## Homo sapiens RAB5A (Ras-related protein Rab-5A) (entries 1 to 296 of 888)

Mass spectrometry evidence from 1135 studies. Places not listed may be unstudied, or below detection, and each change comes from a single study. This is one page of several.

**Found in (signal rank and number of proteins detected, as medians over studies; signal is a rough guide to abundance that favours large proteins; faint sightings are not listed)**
Flp-In T-REx 293 cells | no. 240 of 8300 (1 study)
MFM223 and MDA-MB-231 cells | no. 260 of 6900 (1 study)
AGS cells | no. 230 of 5300 (3 studies, 210 to 650)
H460 cells | no. 320 of 6500 (1 study)
trophectoderm-like cells | no. 380 of 8600 (1 study)
occipital artery | no. 280 of 4200 (1 study)
pheochromocytoma cells | no. 280 of 3600 (1 study)
stratum corneum | no. 280 of 3500 (1 study)
anterior lens capsule | no. 350 of 5500 (1 study)
pluripotent stem cells | no. 370 of 5600 (1 study)
temporal artery | no. 320 of 4200 (1 study)
LGG275 astrocytoma cells | no. 360 of 5300 (1 study)
temporal cortex | no. 410 of 4800 (2 studies, 220 to 600)
CD4+ T cells | no. 580 of 7700 (2 studies, 400 to 760)
substantia nigra | no. 460 of 4800 (3 studies, 340 to 760)
SK-N-BE(2) cells | no. 580 of 7600 (1 study)
BE(2)-C cells | no. 590 of 7400 (1 study)
brain | no. 480 of 4700 (5 studies, 450 to 650)
Purkinje cells | no. 410 of 3400 (1 study)
embryo | no. 250 of 1200 (1 study)
IMR-90 cells | no. 650 of 7500 (1 study)
leukemic stem/progenitor cells | no. 680 of 7800 (1 study)
SNU-387 cells | no. 620 of 6300 (2 studies, 400 to 840)
iPSC-derived midbrain progenitor cells | no. 640 of 6700 (1 study)
PSN1 cells | no. 740 of 8900 (1 study)
cerebral organoids | no. 630 of 6500 (6 studies, 290 to 1600)
bone marrow stromal stem cells | no. 480 of 3700 (1 study)
mature monocyte-derived dendritic cells (Homo sapiens with human herpesvirus 2) | no. 500 of 3800 (1 study)
olfactory bulb | no. 470 of 3300 (1 study)
glioblastoma tumor | no. 460 of 3100 (1 study)
mobilized peripheral blood CD34+ cells | no. 760 of 8300 (1 study)
meninges | no. 410 of 2400 (1 study)
appendix | no. 380 of 2000 (1 study)
parietal cortex | no. 510 of 3700 (1 study)
organotypic epidermis | no. 700 of 6700 (1 study)
articular chondrocytes | no. 730 of 7200 (1 study)
HFF-1 cells | no. 630 of 5400 (3 studies, 320 to 2600)
rectal cancer | no. 550 of 4000 (1 study)
EA.hy926 cells | no. 780 of 7900 (2 studies, 570 to 980)
seminal plasma | no. 250 of 780 (1 study)
meningioma | no. 410 of 2100 (1 study)
maternal-fetal contact region | no. 310 of 1200 (1 study)
semen | no. 380 of 1800 (1 study)
epiretinal membrane | no. 310 of 1200 (1 study)
brainstem | no. 610 of 4000 (1 study)
AC16 cells | no. 790 of 6500 (2 studies, 400 to 1200)
ChiPS4 cells | no. 630 of 3900 (1 study)
lymphoma cell lines | no. 980 of 9100 (1 study)
N/TERT-1 keratinocytes | no. 860 of 6900 (1 study)
gastric tumor tissue | no. 400 of 1500 (1 study)
brain organoids (Homo sapiens with Oropouche virus) | no. 760 of 5200 (1 study)
iPSC-derived cortical neurons | no. 780 of 5500 (2 studies, 700 to 850)
hepatocyte-like cells | no. 600 of 3300 (1 study)
pancreatic β-like cell spheroids | no. 510 of 2400 (1 study)
BEAS-2B cells | no. 760 of 5100 (2 studies, 690 to 820)
T cells | no. 670 of 4000 (7 studies, 400 to 1900)
H4 neuroglioma cells | no. 630 of 3500 (1 study)
inner limiting membrane | no. 280 of 670 (1 study)
NB1 cells | no. 980 of 8300 (2 studies, 440 to 1500)
monocyte-derived mature dendritic cells (Homo sapiens with Human alphaherpesvirus 2) | no. 670 of 3900 (1 study)
NCH82 cells | no. 550 of 2600 (1 study)
bile duct | no. 740 of 4600 (1 study)
iPSC-derived astrocytes | no. 900 of 6800 (3 studies, 350 to 1000)
lentoid bodies | no. 1000 of 8700 (1 study)
medulla oblongata | no. 590 of 2900 (1 study)
iPSC-derived endothelial cells | no. 900 of 6700 (1 study)
LS174T cells | no. 860 of 6000 (1 study)
placenta | no. 560 of 2500 (1 study)
endometrial organoids | no. 370 of 1100 (1 study)
adrenal gland | no. 910 of 6300 (3 studies, 530 to 2700)
skin organoid epidermis | no. 980 of 7100 (1 study)
gastric tumor tissue immune cells | no. 470 of 1600 (1 study)
colorectal adenoma | no. 870 of 5200 (2 studies, 800 to 940)
HEL cells | no. 890 of 5500 (1 study)
temporal lobe | no. 740 of 3800 (1 study)
gastric tumor stroma | no. 480 of 1500 (1 study)
prostate | no. 830 of 4700 (2 studies, 640 to 1000)
bronchoalveolar lavage fluid | no. 830 of 4600 (1 study)
cerebellum | no. 750 of 3700 (3 studies, 710 to 950)
differentiated neural progenitor cells | no. 950 of 5900 (1 study)
monocyte-derived macrophages | no. 940 of 5700 (7 studies, 33 to 1600)
lung adenocarcinoma cells | no. 1100 of 7100 (2 studies, 230 to 1900)
aortic smooth muscle cells | no. 930 of 5300 (1 study)
IMR-32 cells | no. 720 of 3200 (1 study)
occipital cortex | no. 800 of 3800 (1 study)
dentate gyrus | no. 920 of 4900 (1 study)
nasal epithelium ALI culture | no. 870 of 4300 (1 study)
nasal epithelium ALI culture (Homo sapiens with Severe acute respiratory syndrome coronavirus 2) | no. 880 of 4300 (1 study)
blood | no. 780 of 3400 (1 study)
tumor-associated macrophages | no. 920 of 4700 (2 studies, 780 to 1100)
iPSC-derived macrophages | no. 910 of 4500 (4 studies, 200 to 1500)
HaCaT cells | no. 1200 of 8400 (3 studies, 310 to 5200)
thoracic aorta | no. 1100 of 6800 (1 study)
iPSC-derived midbrain dopaminergic neurons | no. 1100 of 6800 (2 studies, 580 to 1700)
monocyte-derived mature dendritic cells (Homo sapiens with Human alphaherpesvirus 1) | no. 850 of 3900 (1 study)
heart | no. 810 of 3500 (4 studies, 570 to 1800)
NCI-H292 cells | no. 1100 of 6000 (1 study)
Huh7 cells | no. 1200 of 7200 (11 studies, middle half 930 to 1800)
mature monocyte-derived dendritic cells (Homo sapiens with human herpesvirus 1) | no. 860 of 3800 (1 study)
cardiac endothelial cells | no. 1300 of 8400 (1 study)
blood outgrowth endothelial cells | no. 1300 of 8300 (1 study)
iPSC-derived neural cells | no. 1300 of 8300 (1 study)
upper respiratory tract swabs (Homo sapiens with Severe acute respiratory syndrome coronavirus 2) | no. 490 of 1200 (1 study)
SGBS preadipocytes | no. 720 of 2600 (1 study)
hepatic stellate cells | no. 1100 of 6400 (1 study)
premotor cortex | no. 860 of 3700 (1 study)
KM12SM cells | no. 1200 of 6700 (1 study)
RERF-LC-KJ cells | no. 820 of 3300 (1 study)
BJ fibroblasts | no. 720 of 2500 (1 study)
sperm | no. 700 of 2300 (6 studies, 410 to 3400)
frontal cortex | no. 900 of 3900 (4 studies, 510 to 1700)
A375R cells | no. 1100 of 5600 (1 study)
U-87 MG cells | no. 1200 of 7400 (3 studies, 1100 to 3200)
endometrium | no. 920 of 4000 (1 study)
Huh1 cells | no. 1100 of 5900 (2 studies, 600 to 1700)
colon goblet cells | no. 1200 of 6800 (1 study)
seminal vesicle | no. 640 of 1800 (1 study)
epidermis | no. 640 of 1900 (3 studies, 270 to 770)
H1299 cells | no. 1300 of 7300 (3 studies, 1100 to 2500)
glioblastoma cells | no. 1200 of 6400 (5 studies, 420 to 3800)
hepatic progenitor cells | no. 870 of 3400 (1 study)
liver endothelial cells | no. 1400 of 8400 (1 study)
monocyte-derived mature dendritic cells | no. 940 of 3900 (1 study)
liver sinusoidal endothelial cells | no. 1300 of 6800 (1 study)
SW1463 cells | no. 1400 of 8600 (1 study)
HT-1080 cells | no. 1100 of 5000 (5 studies, 1000 to 2700)
Huh-7 Lunet cells | no. 800 of 2700 (1 study)
dermis | no. 770 of 2500 (2 studies, 420 to 1100)
lung endothelial cells | no. 1400 of 8500 (1 study)
hTERT-BJ-5ta fibroblasts | no. 750 of 2300 (1 study)
platelets | no. 960 of 3800 (2 studies, 520 to 1400)
macrophages | no. 950 of 3600 (2 studies, 780 to 1100)
ABC-1 cells | no. 910 of 3300 (1 study)
microglia | no. 1300 of 7200 (1 study)
feces | no. 390 of 610 (1 study)
HUVEC | no. 1300 of 6500 (5 studies, 360 to 2300)
liver metastasis | no. 1300 of 7000 (1 study)
liver spheroids | no. 1200 of 5900 (1 study)
KM12C cells | no. 1300 of 6800 (1 study)
endothelial colony forming cells | no. 1500 of 8300 (1 study)
QBI-293 cells | no. 1400 of 7000 (1 study)
MO3.13 cells | no. 910 of 3100 (1 study)
brain endothelial cells | no. 1500 of 8500 (1 study)
hippocampal graft (Homo sapiens with Mus musculus) | no. 1400 of 7600 (1 study)
high-grade glioma | no. 970 of 3500 (2 studies, 750 to 1200)
iPSC-derived microglia | no. 1300 of 6500 (3 studies, 42 to 1600)
skin fibroblasts | no. 1100 of 4400 (7 studies, 88 to 2700)
skeletal muscle | no. 870 of 2700 (6 studies, 680 to 3400)
BT-474 cells | no. 1300 of 5800 (4 studies, 420 to 2000)
naive pluripotent stem cells | no. 1100 of 4300 (1 study)
iPSC-derived neurons | no. 1400 of 6800 (6 studies, 430 to 1900)
retinal pigment epithelium | no. 1400 of 7100 (1 study)
iPSC-derived cardiomyocytes | no. 1300 of 6100 (6 studies, 1100 to 2500)
bronchial epithelial cells (Homo sapiens with Severe acute respiratory syndrome-related coronavirus) | no. 1300 of 5400 (1 study)
SW620 cells | no. 1400 of 6800 (3 studies, 280 to 3500)
bronchial epithelial cells (Homo sapiens with Severe acute respiratory syndrome coronavirus 2) | no. 1200 of 5400 (1 study)
amnion | no. 780 of 2100 (1 study)
LX-2 cells | no. 1500 of 7300 (2 studies, 550 to 2400)
entorhinal cortex | no. 1200 of 4800 (1 study)
Calu-3 cells | no. 1500 of 7400 (2 studies, 920 to 2100)
T24 cells | no. 1500 of 7700 (2 studies, 280 to 2800)
MAST109 cells | no. 1600 of 8700 (1 study)
tonsil | no. 1000 of 3600 (2 studies, 640 to 1500)
SK-MEL-2 cells | no. 1600 of 8000 (1 study)
NUGC-4 cells | no. 840 of 2300 (1 study)
kidney endothelial cells | no. 1600 of 8500 (1 study)
glomeruli | no. 1100 of 3800 (2 studies, 680 to 1500)
EGI-1 cells | no. 1300 of 5800 (1 study)
MCF7-TR cells | no. 630 of 1300 (1 study)
cerebral cortex | no. 1300 of 5500 (4 studies, 770 to 2400)
epidermal keratinocytes | no. 1000 of 3400 (2 studies, 870 to 1200)
BLM cells | no. 1600 of 7700 (1 study)
perirhinal cortex | no. 1300 of 4900 (1 study)
dermal fibroblasts | no. 1300 of 5300 (10 studies, middle half 1000 to 1700)
interventricular septum | no. 1400 of 5400 (1 study)
CD8+ CAR-T cells | no. 1500 of 6400 (1 study)
iPSC-derived cardiomyocyte differentiation culture | no. 1200 of 4400 (1 study)
kidney tubules | no. 1300 of 5000 (1 study)
double-positive cells | no. 1400 of 5800 (1 study)
retina | no. 1200 of 4100 (2 studies, 640 to 1700)
NCI-H2030 cells | no. 1500 of 6500 (2 studies, 280 to 2700)
prostate cancer organoids | no. 1600 of 7100 (1 study)
decidua | no. 810 of 1900 (1 study)
A431 cells | no. 1700 of 7900 (3 studies, 920 to 2900)
AML cells | no. 1500 of 6000 (3 studies, 450 to 4000)
thyroid | no. 860 of 2100 (2 studies, 690 to 1000)
MCF-7 cells | no. 1300 of 4600 (31 studies, middle half 800 to 2000)
CD4+ CAR-T cells | no. 1400 of 5100 (1 study)
induced pluripotent stem cells | no. 1600 of 7200 (17 studies, middle half 1200 to 2400)
intestinal organoid monolayers (Homo sapiens with microbial community) | no. 1500 of 6300 (1 study)
fibroblasts | no. 1400 of 5700 (6 studies, 920 to 4500)
A2780 cells | no. 1600 of 7300 (3 studies, 950 to 2000)
infected red blood cells (Plasmodium falciparum with Homo sapiens) | no. 840 of 1900 (1 study)
Calu-3 cells (Homo sapiens with Severe acute respiratory syndrome coronavirus 2) | no. 1700 of 7400 (4 studies, 1000 to 3000)
OVCAR-3 cells | no. 1800 of 8700 (2 studies, 400 to 3200)
PC-3 cells | no. 1500 of 6400 (7 studies, 790 to 3000)
granulosa cells | no. 1400 of 5200 (2 studies, 1200 to 1600)
neurons | no. 1500 of 5800 (1 study)
1411H cells | no. 890 of 2100 (1 study)
blood neutrophils | no. 1200 of 4000 (6 studies, 220 to 1800)
3D bone model | no. 1100 of 3300 (1 study)
lung microvascular endothelial cells | no. 1300 of 4600 (1 study)
HK-2 cells | no. 1300 of 4600 (2 studies, 1100 to 1600)
cultured cancer cells | no. 1800 of 8300 (1 study)
cholangiocytes | no. 1700 of 7500 (1 study)
jejunal enterocytes | no. 1500 of 6200 (1 study)
skin | no. 1200 of 3400 (9 studies, middle half 970 to 1700)
induced neurons | no. 1600 of 6700 (4 studies, 220 to 4000)
DKFZ-BT40 cells | no. 1500 of 5600 (1 study)
SW1990 cells | no. 1700 of 7000 (1 study)
glioblastoma stem cells | no. 1100 of 2900 (2 studies, 680 to 1500)
tumor | no. 1600 of 6200 (1 study)
right ventricle myocardium | no. 1000 of 2600 (1 study)
Huh7 cells (Homo sapiens with Dengue virus) | no. 860 of 1800 (1 study)
amniotic fluid cells | no. 1000 of 2700 (1 study)
luminal progenitor cells | no. 1500 of 5800 (1 study)
BT-20 cells | no. 1600 of 6000 (2 studies, 1300 to 1800)
exocrine pancreas | no. 1500 of 5800 (2 studies, 820 to 2300)
NCI-H660 cells | no. 2000 of 9500 (1 study)
gingival crevicular fluid (Homo sapiens with microbial community) | no. 1000 of 2500 (1 study)
MKN45 cells | no. 1000 of 2400 (1 study)
HT-29 cells | no. 1800 of 7500 (5 studies, 360 to 4200)
gingival fibroblasts (Homo sapiens with Human alphaherpesvirus 1) | no. 1500 of 5200 (1 study)
white matter | no. 910 of 2000 (6 studies, 460 to 2300)
H9 embryonic stem cells | no. 1400 of 4600 (1 study)
transplanted colon organoids | no. 1400 of 4700 (1 study)
HFE145 cells | no. 1000 of 2400 (1 study)
SK-MEL-147 cells | no. 1800 of 8000 (1 study)
HepG2 cells | no. 1700 of 6700 (17 studies, middle half 1100 to 3100)
OVCAR-8 cells | no. 1700 of 6300 (2 studies, 1500 to 1800)
jejunal enteroids | no. 1700 of 6700 (1 study)
neural stem cells | no. 1900 of 8400 (2 studies, 1200 to 2600)
OE19 cells | no. 1200 of 3200 (1 study)
breast | no. 1600 of 5900 (3 studies, 1100 to 2000)
MOLM-13 cells | no. 1800 of 7600 (2 studies, 480 to 3200)
Patu-T cells | no. 1100 of 2800 (1 study)
cortical organoids | no. 1500 of 4900 (4 studies, 870 to 2500)
HMEC-1 cells | no. 1200 of 3300 (1 study)
bronchial epithelial cells | no. 1300 of 3700 (3 studies, 1100 to 1600)
aortic endothelial cells | no. 1700 of 6100 (2 studies, 1300 to 2100)
NCI-H1975 cells | no. 1900 of 7900 (1 study)
WM239A cells | no. 1800 of 7200 (1 study)
MDA-MB-231-LM2 cells | no. 1600 of 5600 (1 study)
urinary bladder | no. 1400 of 4600 (1 study)
proximal tubular epithelial cells | no. 1700 of 6400 (1 study)
coronary artery smooth muscle cells | no. 1300 of 3600 (2 studies, 1100 to 1500)
breast cell lines | no. 1000 of 2300 (1 study)
prefrontal cortex | no. 870 of 1600 (3 studies, 770 to 1000)
pancreatic islets | no. 1600 of 5800 (2 studies)
femoral artery | no. 1300 of 3600 (1 study)
LPS141 cells | no. 2000 of 8200 (1 study)
telencephalic organoids | no. 1700 of 5900 (1 study)
HCC1937 cells | no. 1400 of 4100 (1 study)
middle temporal gyrus | no. 1200 of 3200 (1 study)
colon | no. 1400 of 4300 (5 studies, 460 to 3100)
Mast97 cells | no. 2100 of 8700 (1 study)
B cells | no. 1100 of 2400 (2 studies, 930 to 1200)
C-28/I2 cells | no. 1400 of 3800 (1 study)
mature monocyte-derived dendritic cells | no. 1400 of 3800 (1 study)
iPSC-derived astrocytes (Homo sapiens with JC polyomavirus) | no. 1900 of 7600 (1 study)
low-grade serous ovarian cancer cells | no. 1300 of 3400 (1 study)
A549 cells (Homo sapiens with Influenza A virus) | no. 1900 of 7100 (4 studies, 700 to 2800)
low-grade serous ovarian carcinoma cell lines | no. 1600 of 5500 (1 study)
pancreas | no. 1800 of 6200 (3 studies, 1200 to 1800)
colorectal tumor | no. 1700 of 6100 (3 studies, 310 to 3200)
VCaP cells | no. 1800 of 6300 (2 studies, 1700 to 1800)
patient-derived glioblastoma cells | no. 1400 of 4100 (1 study)
choroid plexus organoids | no. 1800 of 6300 (1 study)
bone marrow reticulocytes | no. 930 of 1700 (1 study)
saliva | no. 750 of 1100 (2 studies, 710 to 780)
GP2d cells | no. 1800 of 6200 (1 study)
SK-OV-3 cells | no. 1600 of 4900 (2 studies, 1400 to 1800)
DKFZ-BT66 cells | no. 1700 of 5700 (1 study)
KCNR cells | no. 2100 of 8700 (1 study)
MCF10A cells | no. 1700 of 5600 (9 studies, middle half 1200 to 1900)
sensorimotor cortex | no. 1300 of 3200 (1 study)
naive B cells | no. 970 of 1800 (1 study)
subcutaneous adipose tissue | no. 1400 of 3900 (2 studies, 1400 to 1500)
esophagus | no. 1200 of 2800 (6 studies, 950 to 3500)
SH-SY5Y cells | no. 2000 of 7500 (13 studies, middle half 1600 to 2200)
dermal microvascular endothelial cells | no. 1900 of 6700 (2 studies, 1400 to 2300)
DU145 cells | no. 1800 of 6200 (2 studies, 1500 to 2100)
anus | no. 1200 of 2600 (1 study)
small airway | no. 1200 of 2600 (1 study)
HEK293T cells | no. 1700 of 5700 (35 studies, middle half 1100 to 2800)
myotubes | no. 1400 of 3700 (2 studies, 1000 to 1800)
breast tumor | no. 1500 of 4400 (6 studies, 330 to 1900)
placenta barrier model | no. 1900 of 7000 (1 study)
MDA-MB-231 cells | no. 1600 of 4800 (32 studies, middle half 1200 to 2200)
skin tumor | no. 1900 of 6500 (1 study)
K562 cells | no. 1900 of 6500 (18 studies, middle half 1200 to 2200)
T47D cells | no. 1600 of 4800 (7 studies, 1000 to 4300)
AML blasts | no. 1800 of 5800 (2 studies, 780 to 2800)
SW480 cells | no. 2000 of 6900 (7 studies, 260 to 3600)
iPSC-derived dopaminergic neurons | no. 2200 of 8800 (1 study)
melanoma | no. 2000 of 7300 (3 studies, 990 to 3300)